== ZMO0787, Glucose-methanol-choline oxidoreductase in Zymomonas mobilis ==

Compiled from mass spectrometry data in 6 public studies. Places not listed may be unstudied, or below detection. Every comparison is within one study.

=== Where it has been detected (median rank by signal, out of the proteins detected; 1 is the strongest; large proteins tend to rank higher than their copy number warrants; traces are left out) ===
• cultured cells; #480 of 1500 (6 studies, 440 to 730)

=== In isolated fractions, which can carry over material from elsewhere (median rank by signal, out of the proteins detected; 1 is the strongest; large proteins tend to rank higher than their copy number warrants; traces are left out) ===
• cultured cells, culture medium; #280 of 1200 (1 study)

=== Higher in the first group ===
• Zymomonas mobilis ZM4 cells grown in rich medium with glucose; aerobic vs anaerobic growth, rich medium, growth phase: 2.2× (n=3)
• Zymomonas mobilis ZM4 cells grown in rich medium with glucose; aerobic vs anaerobic growth, rich medium, stationary phase: 1.9× (n=3)
• Zymomonas mobilis ZM4 cells grown in minimal medium with glucose vs Zymomonas mobilis ZM4 cells grown in rich medium with glucose; minimal vs rich medium, anaerobic, stationary phase: 1.5× (n=3)
• anaerobic minimal-medium cultures of Zymomonas mobilis ZM4 grown on glucose; 6 h vs first sample during ammonium-limited shift to N2 fixation: 1.7× (n=3)

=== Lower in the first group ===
• xylose-utilizing Zymomonas mobilis 2032 cells fermenting synthetic hydrolysate; lignocellulose-derived inhibitors vs none, mid-glucose phase: 1.6× (n=3)
• xylose-utilizing Zymomonas mobilis 2032 cells fermenting synthetic hydrolysate; lignocellulose-derived inhibitors vs none, late-glucose phase: 1.5× (n=3)
• xylose-utilizing Zymomonas mobilis 2032 cells fermenting synthetic hydrolysate; lignocellulose-derived inhibitors vs none, early-xylose phase: 1.5× (n=3)
• xylose-utilizing Zymomonas mobilis 2032 cells fermenting synthetic hydrolysate; lignocellulose-derived inhibitors vs none, late-xylose phase: 1.6× (n=3)
• extracellular fraction (culture supernatant) of Zymomonas mobilis ZM4 expressing Caulobacter crescentus glycosyl hydrolase GH3; cellobiose-adapted growth vs glucose growth: 2.2× (n=3)
• Zymomonas mobilis ZM4 cultures grown anaerobically; 25% hydrolysate vs minimal medium: 2.2× (n=3)
• Zymomonas mobilis ZM4 cultures grown anaerobically; 50% hydrolysate vs minimal medium: 2.8× (n=3)
• Zymomonas mobilis ZM4 cultures grown anaerobically; 100% hydrolysate vs minimal medium: 3.1× (n=3)